## Ubiquitin carboxyl-terminal hydrolase 21 (USP21) in Homo sapiens

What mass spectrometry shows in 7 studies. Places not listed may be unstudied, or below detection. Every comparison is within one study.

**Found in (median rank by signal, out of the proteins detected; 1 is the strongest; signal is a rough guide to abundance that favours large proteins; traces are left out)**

- prostate cancer cells  no. 1700 of 9600 (1 study)
- lymphoma cell lines  no. 6200 of 9100 (1 study)
- NCI-H660 cells  no. 6500 of 9500 (1 study)

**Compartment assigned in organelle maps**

- cytosol  NCI-H1975 cells

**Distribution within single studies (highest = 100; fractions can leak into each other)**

- HCC1419 cells 100, T47D cells 81, HCC38 cells 70, MCF7 cells 66, down to BT-20 cells 46
- NALM-6 cells 100, P12-ICHIKAWA cells 97, MOLT-3 cells 87, COG-LL-317 cells 78, down to CCRF-HSB-2 cells 36

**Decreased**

- human JMSU1 bladder cancer cells; erdafitinib-resistant vs parental: 1.9-fold (n=3)
- human NCI-H660 cells; compound T (48 h) vs DMSO: 1.5-fold (n=3)